**Mus musculus Fam204a Protein FAM204A**

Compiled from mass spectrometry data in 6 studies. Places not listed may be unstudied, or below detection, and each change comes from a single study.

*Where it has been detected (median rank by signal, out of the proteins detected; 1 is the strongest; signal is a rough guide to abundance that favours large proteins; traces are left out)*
  retina — #3000 of 6100 (2 studies)

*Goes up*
  activated vs naive — primary B cells from mouse lymph nodes — 3.3x (n=3)
  low arginine vs normal arginine medium, both with DMSO — mouse MBEC4 brain microvascular endothelial cells — 1.6x (n=3)

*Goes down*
  early pachytene vs zygotene spermatocytes — sorted male germ cells from mouse testis — 2.1x (n=3)
  retinoic acid (36 h) vs untreated — in vitro cultured undifferentiated spermatogonia from mouse testis — 1.5x (n=3)